F-box/WD repeat-containing protein 1A (Btrc) in Mus musculus [Q3ULA2]

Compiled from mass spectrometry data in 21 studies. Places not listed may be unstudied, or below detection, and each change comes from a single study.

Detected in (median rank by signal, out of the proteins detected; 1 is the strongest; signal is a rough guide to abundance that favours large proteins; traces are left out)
• oocytes  no. 1400 of 3600 (2 studies, 900 to 1800)
• 8-cell embryo  no. 1600 of 3900 (2 studies, 460 to 2800)
• morula  no. 1800 of 4300 (2 studies, 1700 to 1900)
• MII oocytes  no. 3000 of 5200 (2 studies, 2700 to 3300)
• late 1-cell embryo  no. 3200 of 5200 (2 studies, 2900 to 3500)
• intestine  no. 3000 of 4500 (1 study)
• MIN6 cells  no. 4400 of 8300 (1 study)
• T cells  no. 4200 of 7400 (1 study)
• cultured microglia  no. 4400 of 7000 (1 study)
• NIH-3T3 cells  no. 4700 of 6800 (1 study)
• IMG microglial cells  no. 5400 of 8100 (1 study)
• testis  no. 5900 of 9600 (2 studies, 5900 to 6000)
• glomeruli  no. 6500 of 9700 (1 study)

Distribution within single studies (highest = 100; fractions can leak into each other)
• blastocyst 100, morula 69, MII oocytes 34, 8-cell embryo 32, down to late 2-cell embryo 16

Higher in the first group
• mouse oocytes and preimplantation embryos; 8-cell embryo vs 4-cell embryo: 1.8x (n=3)
• mouse Hepa1-6 hepatoma cells; 6-AN/Cys@ZIF-8 (24 h) vs untreated: 1.5x (n=4)
• mouse oocytes and preimplantation embryos; morula vs 8-cell embryo: 2.1x (n=3)
• oocytes isolated from mouse ovaries; postnatal day 5 vs day 2: 2.7x (n=6)
• oocytes isolated from mouse ovaries; postnatal day 10 vs day 5: 1.6x (n=6)
• oocytes isolated from mouse ovaries; postnatal day 15 vs day 10: 1.7x (n=6)

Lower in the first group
• mouse E14Tg2a embryonic stem cells; CHIR99021 only (PD0325901 withdrawn) for 3 days vs 2iL: quantified only in 2iL control (n=3)
• mouse oocytes and preimplantation embryos; late 2-cell embryo vs late 1-cell embryo: 1.8x (n=3)
• allograft tumors of mouse melanoma cells grown in C57BL/6 mice; Ndufs4 knockout vs non-targeting control: 1.3x (n=4)
• oocyte-like cells (mini-oocytes) induced in culture from mouse embryonic stem cells vs fully grown oocytes collected from ovaries of mice; 4F mini-oocytes (day 21) vs in vivo fully grown oocytes: quantified only in In vivo oocytes (n=3)
• sorted male germ cells from mouse testis; round spermatids vs late diplotene spermatocytes: 2x (n=3)